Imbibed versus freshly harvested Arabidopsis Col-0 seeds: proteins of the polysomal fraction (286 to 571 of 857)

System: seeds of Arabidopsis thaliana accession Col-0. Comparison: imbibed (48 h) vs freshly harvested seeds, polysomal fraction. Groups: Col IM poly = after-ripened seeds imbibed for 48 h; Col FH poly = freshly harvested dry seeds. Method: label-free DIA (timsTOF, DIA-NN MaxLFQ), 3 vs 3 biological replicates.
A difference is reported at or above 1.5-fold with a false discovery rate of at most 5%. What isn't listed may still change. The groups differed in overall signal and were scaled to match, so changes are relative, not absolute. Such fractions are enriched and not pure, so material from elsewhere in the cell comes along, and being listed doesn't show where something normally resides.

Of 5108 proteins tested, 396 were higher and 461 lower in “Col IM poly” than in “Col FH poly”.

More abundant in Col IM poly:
gene	protein id	name	fold
JAL4	Q9LQ31	Jacalin-related lectin 4	7x
PMDH1	O82399	Malate dehydrogenase 1, peroxisomal	7x
SEC31B	Q8L611	Protein transport protein SEC31 homolog B	7x
IMB4	Q8W498	ARM repeat superfamily protein	7x
SAP2	Q9ZVS4	Eukaryotic aspartyl protease family protein	7x
SCPL20	Q8L7B2	Serine carboxypeptidase-like 20	7x
SDH2-1	Q8LBZ7	Succinate dehydrogenase [ubiquinone] iron-sulfur subunit 1, mitochondrial	7x
DHDPS2	Q9FVC8	4-hydroxy-tetrahydrodipicolinate synthase 2, chloroplastic	6.9x
NOP56	Q9SGT7	Nucleolar protein 56	6.8x
SCPL29	Q949Q7	Serine carboxypeptidase-like 29	6.8x
DL3860C	Q1JPP0	Adenylyl cyclase	6.7x
GLO5/GLO1/GLO2	O49506	Glycolate oxidase 3	6.7x
At4g28450	Q93VK1	DDB1- and CUL4-associated factor 13	6.6x
DGK7	F4JQ95	Diacylglycerol kinase 7	6.6x
RPN1A	Q9SIV2	26S proteasome non-ATPase regulatory subunit 2 homolog A	6.6x
SDN3	Q8RXK2	Small RNA degrading nuclease 3	6.6x
At4g18030	Q94EJ6	Probable methyltransferase PMT14	6.6x
TUBB6	P29514	Tubulin beta-6 chain	6.6x
F21O3.19	Q9SRR8	2Fe-2S ferredoxin-like superfamily protein	6.5x
RPL35	Q8VZ55	Large ribosomal subunit protein bL35c	6.5x
RHM1	Q9SYM5	Trifunctional UDP-glucose 4,6-dehydratase/UDP-4-keto-6-deoxy-D-glucose 3,5-epimerase/UDP-4-keto-L-rhamnose-reductase RHM1	6.5x
SMT1	Q9LM02	Cycloartenol-C-24-methyltransferase	6.5x
SBP1	O23264	Selenium-binding protein 1	6.4x
IPP2	Q42553	Isopentenyl-diphosphate Delta-isomerase II, chloroplastic	6.4x
LACS6	Q8LPS1	Long chain acyl-CoA synthetase 6, peroxisomal	6.4x
NOT10	Q93ZI7	AT5g35440/MOK9_2	6.3x
PIP1-2	Q06611	Aquaporin PIP1-2	6.3x
RH7	Q39189	DEAD-box ATP-dependent RNA helicase 7	6.2x
At3g24530	Q9C5C7	AAA-type ATPase family protein / ankyrin repeat family protein	6.2x
DELTA-OAT	Q9FNK4	Ornithine aminotransferase, mitochondrial	6.2x
MS1	O50008	5-methyltetrahydropteroyltriglutamate--homocysteine methyltransferase 1	6.1x
NOC4	F4IMH3	Protein NUCLEOLAR COMPLEX ASSOCIATED 4	6.1x
MED15A	F4I171	Mediator of RNA polymerase II transcription subunit 15a	6x
At1g50920	Q9C6I8	Nucleolar GTP-binding protein 1	6x
RPN7	Q93Y35	26S proteasome non-ATPase regulatory subunit 6 homolog	6x
At5g18470	Q94K76	Curculin-like (Mannose-binding) lectin family protein	6x
MSR1	Q9LU40	Protein MANNAN SYNTHESIS-RELATED 1	5.9x
PWP2	Q8VYZ5	Periodic tryptophan protein 2	5.9x
RD19A	P43296	Cysteine protease RD19A	5.9x
CB5-A	Q9FDW8	Cytochrome b5 isoform A	5.9x
At3g57940	Q9M2Q4	RNA cytidine acetyltransferase 2	5.9x
NRPA2	F4I366	DNA-directed RNA polymerase I subunit 2	5.8x
RPT4B/RPT4A	Q9MAK9	26S proteasome regulatory subunit S10B homolog B	5.8x
RPL18	Q9SX68	Large ribosomal subunit protein uL18c	5.8x
AOC4	Q93ZC5	Allene oxide cyclase 4, chloroplastic	5.8x
At1g64650	Q6NLR2	Molybdate-anion transporter	5.8x
RPL1	Q9LY66	Large ribosomal subunit protein uL1c	5.8x
CYS6	Q8H0X6	Cysteine proteinase inhibitor 6	5.8x
MO2	O81816	Monooxygenase 2	5.8x
CARB	Q42601	Carbamoyl phosphate synthase arginine-specific large chain, chloroplastic	5.7x
DJA6	Q9SJZ7	Chaperone protein dnaJ A6, chloroplastic	5.7x
EMB2004	Q93ZV8	RNI-like superfamily protein	5.7x
CYS4	Q84WT8	Cysteine proteinase inhibitor 4	5.7x
IAR4	Q8H1Y0	Pyruvate dehydrogenase E1 component subunit alpha-2, mitochondrial	5.7x
SCPL35	Q9LEY1	Serine carboxypeptidase-like 35	5.6x
NOT11	B4F7N8	CCR4-NOT transcription complex subunit 11	5.6x
At1g42440	Q9ASU6	At1g42440/F7F22_7	5.6x
TIG	Q8S9L5	Trigger factor-like protein TIG, Chloroplastic	5.6x
PME1	Q43867	Pectinesterase 1	5.6x
FLU	Q940U6	Protein FLUORESCENT IN BLUE LIGHT, chloroplastic	5.5x
At1g26740	Q944L5	Large ribosomal subunit protein bL32m	5.5x
METK4	Q9LUT2	S-adenosylmethionine synthase 4	5.5x
PCK2/PCK1	B5X574	Phosphoenolpyruvate carboxykinase (ATP) 2	5.5x
PCMP-H66	Q9ZQE5	Pentatricopeptide repeat-containing protein At2g15690, mitochondrial	5.5x
ABCC10	Q9LYS2	ABC transporter C family member 10	5.4x
ENP1	Q8RWS4	Bystin	5.3x
At5g08180	Q9LEY9	H/ACA ribonucleoprotein complex subunit 2-like protein	5.3x
At5g10920	Q9LEU8	Argininosuccinate lyase, chloroplastic	5.3x
TUBB7	P29515	Tubulin beta-7 chain	5.3x
PME6	O49298	Probable pectinesterase/pectinesterase inhibitor 6	5.3x
SRG1	Q39224	Protein SRG1	5.3x
F9D16.290	Q9SUP5	Pectin lyase-like superfamily protein	5.3x
CAND1	Q8L5Y6	Cullin-associated NEDD8-dissociated protein 1	5.2x
GYRBC	Q9SS38	DNA gyrase subunit B, chloroplastic	5.2x
NOP5-1	O04658	Probable nucleolar protein 5-1	5.2x
BRIX1-2	Q9C928	Ribosome biogenesis protein BRX1 homolog 2	5.2x
CSI1	F4IIM1	Protein CELLULOSE SYNTHASE INTERACTIVE 1	5.2x
PAM68	O49668	Protein PAM68, chloroplastic	5.2x
ALDH3H1	Q70DU8	Aldehyde dehydrogenase family 3 member H1	5.2x
ENODL19	Q9STZ8	Early nodulin-like protein 19	5.2x
BCAT3	Q9M401	Branched-chain-amino-acid aminotransferase 3, chloroplastic	5.2x
NSN1	Q9M8Z5	Guanine nucleotide-binding protein-like NSN1	5.1x
LACS7	Q8LKS5	Long chain acyl-CoA synthetase 7, peroxisomal	5.1x
RPS29A	Q680P8	Small ribosomal subunit protein uS14z/uS14y/uS14x	5.1x
ATPC1	Q01908	ATP synthase gamma chain 1, chloroplastic	5.1x
At5g15980	Q8LPF1	Small ribosomal subunit protein mS81 (rPPR8)	5.1x
At1g29470	Q6NPR7	Probable methyltransferase PMT24	5.1x
IPP1	Q38929	Isopentenyl-diphosphate Delta-isomerase I, chloroplastic	5.1x
DEGP7	Q8RY22	Protease Do-like 7	5.1x
PMRT15	Q8GWT4	Protein arginine N-methyltransferase 1.5	5.1x
SCP2	Q9FMN0	Sterol carrier protein 2	4.9x
HEMC	Q43316	Porphobilinogen deaminase, chloroplastic	4.9x
ASP1	P46643	Aspartate aminotransferase, mitochondrial	4.9x
COB	Q94KT8	Protein COBRA	4.9x
rps3	P56798	Small ribosomal subunit protein uS3c	4.9x
At3g52300	Q9FT52	ATP synthase subunit d, mitochondrial	4.9x
RIBA1	P47924	Bifunctional riboflavin biosynthesis protein RIBA 1, chloroplastic	4.9x
MJH22.7	Q9FM51	Diphthine methyltransferase	4.9x
UCR1-1/UCR1-2	Q94JS0	Cytochrome b-c1 complex subunit Rieske-1, mitochondrial	4.8x
SH3P3	Q8L7W0	SH3 domain-containing protein 3	4.8x
At4g10320	F4JLM5	Isoleucine--tRNA ligase, cytoplasmic	4.8x
NOT1	F4HVV6	Transcription regulator	4.8x
FDC2	Q9C7Y4	Ferredoxin C 2, chloroplastic	4.8x
HSP90-5	Q9SIF2	Heat shock protein 90-5, chloroplastic	4.8x
FKGP	Q9LNJ9	Bifunctional fucokinase/GDP-fucose pyrophosphorylase	4.8x
RCA	P10896	Ribulose bisphosphate carboxylase/oxygenase activase, chloroplastic	4.8x
RPL17	Q9M385	Large ribosomal subunit protein bL17c	4.8x
At2g21870	Q9SJ12	Probable ATP synthase 24 kDa subunit, mitochondrial	4.7x
At2g18900	F4IRI1	Transducin/WD40 repeat-like superfamily protein	4.7x
ILA	F4I893	Protein ILITYHIA	4.7x
METK3	Q9SJL8	S-adenosylmethionine synthase 3	4.7x
NOP5-2	Q9MAB3	Probable nucleolar protein 5-2	4.7x
APUM24	Q9LRZ3	Pumilio homolog 24	4.6x
At4g30990	A0A1P8B4E4	ARM repeat superfamily protein	4.6x
SPDSYN2	O48661	Spermidine synthase 2	4.6x
TUBB9	P29517	Tubulin beta-9 chain	4.6x
ACP4	Q9SW21	Acyl carrier protein 4, chloroplastic	4.6x
SS4	Q0WVX5	Probable starch synthase 4, chloroplastic/amyloplastic	4.6x
BIG3	Q9LPC5	Brefeldin A-inhibited guanine nucleotide-exchange protein 3	4.6x
EMB2785	F4IPW5	Elongation factor family protein	4.6x
SPDSYN1	Q9ZUB3	Spermidine synthase 1	4.5x
ATP23	Q9SRP6	Mitochondrial inner membrane protease ATP23	4.5x
TOZ	Q9LFE2	Protein TORMOZ EMBRYO DEFECTIVE	4.5x
PDH2	Q38799	Pyruvate dehydrogenase E1 component subunit beta-1, mitochondrial	4.5x
RID1	F4IE66	Pre-mRNA-splicing factor ATP-dependent RNA helicase DEAH10	4.5x
At1g47980	F4HWR0	Desiccation-like protein	4.5x
EMB2247	F4KE63	Valine--tRNA ligase, chloroplastic/mitochondrial 2	4.5x
HSP90-4/HSP90-2	O03986	Heat shock protein 90-4	4.5x
PCK1	Q9T074	Phosphoenolpyruvate carboxykinase (ATP) 1	4.4x
At3g23620	Q9LUG5	Ribosome production factor 2 homolog	4.4x
SAT5	Q42538	Serine acetyltransferase 5	4.4x
AXR1	P42744	NEDD8-activating enzyme E1 regulatory subunit AXR1	4.4x
DRP3A	Q8S944	Dynamin-related protein 3A	4.4x
At2g17340	Q949P3	Damage-control phosphatase At2g17340	4.4x
ALDH3I1	Q8W033	Aldehyde dehydrogenase family 3 member I1, chloroplastic	4.4x
RNR2A	P50651	Ribonucleoside-diphosphate reductase small chain A	4.4x
clpP1	P56772	Chloroplastic ATP-dependent Clp protease proteolytic subunit 1	4.4x
At3g15590	Q9LRP6	Pentatricopeptide repeat-containing protein At3g15590, mitochondrial	4.3x
MWF20.9	Q94AE4	AT5g43400/MWF20_9	4.3x
At4g32285	Q8S9J8	Probable clathrin assembly protein At4g32285	4.3x
RPN3A	Q9LNU4	26S proteasome non-ATPase regulatory subunit 3 homolog A	4.3x
LIL3.1	Q9SYX1	Light-harvesting complex-like protein 3 isotype 1, chloroplastic	4.3x
RH32	Q9FFT9	DEAD-box ATP-dependent RNA helicase 32	4.3x

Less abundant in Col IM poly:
gene name	accession	name	fold
FATA2	Q9SV64	Oleoyl-acyl carrier protein thioesterase 2, chloroplastic	6.4x
PDCB4	Q93V72	PLASMODESMATA CALLOSE-BINDING PROTEIN 4	6.4x
BGAL2	Q9LFA6	Beta-galactosidase 2	6.4x
BAG5	O65373	BAG family molecular chaperone regulator 5, mitochondrial	6.4x
GAPA2	Q9LPW0	Glyceraldehyde-3-phosphate dehydrogenase GAPA2, chloroplastic	6.3x
At3g25290	Q9LSE7	Cytochrome b561 and DOMON domain-containing protein At3g25290	6.3x
At5g61510	A1L4Y4	Probable quinone oxidoreductase	6.3x
At1g08880/At1g54690	O04848	Probable histone H2AXa	6.3x
GG3	Q6AWT8	Guanine nucleotide-binding protein subunit gamma 3	6.2x
At1g31830	Q9C6S5	Probable polyamine transporter At1g31830	6.2x
WEB1	O48724	Protein WEAK CHLOROPLAST MOVEMENT UNDER BLUE LIGHT 1	6.2x
ABCC5	Q7GB25	ABC transporter C family member 5	6.1x
AAE2	Q9SEY5	Isovalerate--CoA ligase AAE2	6.1x
At1g14170	Q9XI71	F7A19.25 protein	6.1x
MLP31	Q941R6	MLP-like protein 31	6x
AAE1	F4HUK6	Butanoate--CoA ligase AAE1	6x
APS2	Q43870	ATP sulfurylase 2	5.9x
AIG2B	Q9MBH2	Protein AIG2 B	5.9x
COAD	Q9ZPV8	Phosphopantetheine adenylyltransferase	5.9x
TOL5	Q9FFQ0	TOM1-like protein 5	5.8x
At5g56590	Q9FJU9	Glucan endo-1,3-beta-glucosidase 13	5.8x
CYP89A9	Q9SRQ1	Cytochrome P450 89A9	5.8x
At1g75280	P52577	Isoflavone reductase homolog P3	5.8x
FLA1	Q9FM65	Fasciclin-like arabinogalactan protein 1	5.8x
CYP702A6	F4JK32	Cytochrome P450, family 702, subfamily A, polypeptide 6	5.8x
SYP51	Q9SA23	Syntaxin-51	5.7x
At1g55280	A0A1P8AVN8	Lipase/lipooxygenase, PLAT/LH2 family protein	5.7x
DL3140C	F4JUM8	Pentatricopeptide repeat (PPR) superfamily protein	5.7x
TKL-2	F4IW47	Transketolase-2, chloroplastic	5.7x
WRKY1	Q9SI37	WRKY transcription factor 1	5.7x
CURT1A	O04616	Protein CURVATURE THYLAKOID 1A, chloroplastic	5.7x
EMB3003	Q9C8P0	Dihydrolipoyllysine-residue acetyltransferase component 5 of pyruvate dehydrogenase complex, chloroplastic	5.7x
SEH	Q42566	soluble epoxide hydrolase	5.7x
S-ACP-DES1	Q9LF04	Stearoyl-[acyl-carrier-protein] 9-desaturase 1, chloroplastic	5.7x
TOM3	Q9ZUM2	Tobamovirus multiplication protein 3	5.7x
At1g11330	Q9SXB8	G-type lectin S-receptor-like serine/threonine-protein kinase At1g11330	5.6x
At4g01410	Q9M132	At4g01410	5.6x
At4g33820	Q84WT5	Endo-1,4-beta-xylanase 5-like	5.6x
EIF4B1	Q9LIN5	Eukaryotic translation initiation factor 4B1	5.6x
At4g29590	Q9SU88	S-adenosyl-L-methionine-dependent methyltransferases superfamily protein	5.5x
EDA2	Q1PF50	Probable serine protease EDA2	5.5x
CAT1	Q96528	Catalase-1	5.5x
EIF4B2	Q9SAD7	Eukaryotic translation initiation factor 4B2	5.5x
FAP3	Q9C8L2	Fatty-acid-binding protein 3, chloroplastic	5.5x
At1g17620	Q9LNP3	At1g17620/F11A6_23	5.5x
PME32	Q9LXK7	Probable pectinesterase/pectinesterase inhibitor 32	5.4x
PAT1H2	Q94C98	Protein PAT1 homolog 2	5.4x
At3g19990	Q9LHE6	E3 ubiquitin-protein ligase	5.4x
At1g26690	Q9LQY3	Transmembrane emp24 domain-containing protein p24delta9	5.4x
MBF1B	Q9LXT3	Multiprotein-bridging factor 1b	5.4x
PUX5	Q7Y175	Plant UBX domain-containing protein 5	5.4x
EMB2360	P42770	Glutathione reductase, chloroplastic	5.4x
MPL12.1	Q9FL37	At5g46230	5.4x
CCX3	Q9LJI2	Cation/calcium exchanger 3	5.4x
GSTU17	Q9FUS8	Glutathione S-transferase U17	5.3x
At2g25770	O82320	At2g25770	5.3x
LEA14	O03983	Probable desiccation-related protein LEA14	5.3x
PXG2	Q9FLN9	Peroxygenase 2	5.2x
MET1	Q94BS2	Protein MET1, chloroplastic	5.2x
WRKY32	P59583	Probable WRKY transcription factor 32	5.2x
SPPL4	Q0WMJ8	Signal peptide peptidase-like 4	5.2x
BGAL6	Q9FFN4	Beta-galactosidase 6	5.2x
At5g45310	Q94JR2	AT5g45310/K9E15_9	5.2x
DTX19	Q9LUH2	Protein DETOXIFICATION 19	5.2x
GALT6	Q9LV16	Hydroxyproline O-galactosyltransferase GALT6	5.2x
RGLG2	Q9LY87	E3 ubiquitin-protein ligase RGLG2	5.1x
At3g06170	Q494Q0	At3g06170	5.1x
HOP3	Q9STH1	Hsp70-Hsp90 organizing protein 3	5.1x
OL2	Q42431	Oleosin 20.3 kDa	5.1x
At4g29490	Q0WUQ7	Xaa-Pro dipeptidase	5x
AHL	Q38945	3',5'-bisphosphate nucleotidase AHL	5x
At3g27200	Q8VY59	At3g27200	5x
F17A17.6	Q9S7W4	thiohydroximate-O-sulfate sulfate/sulfur-lyase (nitrile-forming)	5x
At5g66090	Q9FKX3	Cell wall integrity/stress response component	5x
AOG1	F4KC44	Uncharacterized protein	4.9x
XLT2	F4K6F1	Xyloglucan galactosyltransferase XLT2	4.9x
SGR2	Q8W5R2	Phospholipase SGR2	4.9x
FIM1	Q7G188	Fimbrin-1	4.9x
OL3	Q43284	Oleosin 14.9 kDa	4.9x
At1g52510	Q8VZ57	Alpha/beta-Hydrolases superfamily protein	4.9x
T22I11.11	Q9LPU1	Secondary thiamine-phosphate synthase enzyme	4.9x
At1g67300	Q9FYG3	Probable plastidic glucose transporter 2	4.9x
MZN1.11	Q9LUZ1	2-oxoglutarate (2OG) and Fe(II)-dependent oxygenase superfamily protein	4.9x
ENH1	Q9FFJ2	Rubredoxin family protein	4.9x
TOL6	O80910	TOM1-like protein 6	4.9x
PPL1	P82538	PsbP-like protein 1, chloroplastic	4.9x
T7I23.21	O81915	At1g02260	4.9x
TENA_E	Q9ASY9	Bifunctional TENA-E protein	4.8x
ZIP4	O04089	Zinc transporter 4, chloroplastic	4.8x
At5g45020	Q9FL95	AT5g45020/K21C13_21	4.8x
CYP75B1	Q9SD85	Flavonoid 3'-monooxygenase	4.8x
VSR1	P93026	Vacuolar-sorting receptor 1	4.7x
At1g21680	Q9XI10	DPP6 N-terminal domain-like protein	4.7x
XERO1	P25863	Dehydrin Xero 1	4.7x
MJE4.15	Q9FJS3	Glycine-rich protein family	4.7x
MRO11.4	Q9FF88	At5g23920	4.7x
DTX13	Q94AL1	Protein DETOXIFICATION 13	4.7x
DTX33	Q9SX83	Protein DETOXIFICATION 33	4.7x
DRT102	Q05212	DNA damage-repair/toleration protein DRT102	4.7x
SFR2	Q93Y07	Galactolipid galactosyltransferase SFR2, chloroplastic	4.7x
At4g27700	Q94A65	Rhodanese-like domain-containing protein 14, chloroplastic	4.7x
UEV1C	Q9SJ44	Ubiquitin-conjugating enzyme E2 variant 1C	4.7x
UEV1D	Q9SVD7	Ubiquitin-conjugating enzyme E2 variant 1D	4.7x
DNAJ	Q9SIL3	At2g20560/T13C7.15	4.6x
RCCR	Q8LDU4	Red chlorophyll catabolite reductase, chloroplastic	4.6x
UBA2A	Q9LES2	UBP1-associated protein 2A	4.6x
FREE1	Q9ASS2	Protein FREE1	4.6x
At1g21440	Q501F7	At1g21440	4.6x
At1g18180	F4IAN4	3-oxo-5-alpha-steroid 4-dehydrogenase (DUF1295)	4.6x
At1g15740	Q8H1Q4	Leucine-rich repeat family protein	4.5x
HDT3	Q9LZR5	Histone deacetylase HDT3	4.5x
At1g24360	P33207	3-oxoacyl-[acyl-carrier-protein] reductase, chloroplastic	4.5x
At4g12130	Q8L733	Putative transferase At4g12130, mitochondrial	4.5x
MBD10	Q9XI36	Methyl-CpG-binding domain-containing protein 10	4.5x
MVD2/MVD1	F4JCU3	Diphosphomevalonate decarboxylase MVD2, peroxisomal	4.5x
RAD52-1	Q9FVV7	DNA repair RAD52-like protein 1, mitochondrial	4.5x
AAE7	Q8VZF1	Acetate/butyrate--CoA ligase AAE7, peroxisomal	4.5x
AOP3	Q9ZTA1	2-oxoglutarate-dependent dioxygenase AOP3	4.4x
At3g52570	Q8VXV0	AT3g52570/F22O6_50	4.4x
At1g14010	Q8GYG1	Transmembrane emp24 domain-containing protein p24delta7	4.4x
At1g66130	Q9C8D3	NAD(P)-binding Rossmann-fold superfamily protein	4.4x
LEA29	Q9LW12	Late embryogenesis abundant protein 29	4.4x
AKR4C8	O80944	Aldo-keto reductase family 4 member C8	4.4x
UFD1	A8MQW3		4.4x
BAM5	P25853	Beta-amylase 5	4.4x
PATL1	Q56WK6	Patellin-1	4.3x
HSP23.6	Q96331	23.6 kDa heat shock protein, mitochondrial	4.3x
OBAP2C	Q9C7N3	Oil body-associated protein 2C	4.3x
At2g30620	P26569	Histone H1.2	4.3x
RBSK	A1A6H3	Ribokinase	4.2x
RFS4	Q9SYJ4	Probable galactinol--sucrose galactosyltransferase 4	4.2x
At3g05520	O82631	F-actin-capping protein subunit alpha	4.2x
RTNLB13	O64837	Reticulon-like protein B13	4.2x
LFNR1	Q9FKW6	Ferredoxin--NADP reductase, leaf isozyme 1, chloroplastic	4.2x
MUSE7	Q9FNM0	28 kDa heat/acid-stable phosphoprotein-like protein	4.2x
PXG1	O81270	Peroxygenase 1	4.2x
ILP1	Q9SHI0	F20D23.9 protein	4.2x
TFCA	O04350	Tubulin-folding cofactor A	4.2x
NADP-ME1	O82191	NADP-dependent malic enzyme 1	4.2x
PUX4	Q8RWU7	Plant UBX domain-containing protein 4	4.1x
LPD2	F4JLP5	Dihydrolipoyl dehydrogenase 2, chloroplastic	4.1x
FLS1	Q96330	Flavonol synthase/flavanone 3-hydroxylase	4.1x
ETFA	Q9C6I6	Electron transfer flavoprotein subunit alpha, mitochondrial	4.1x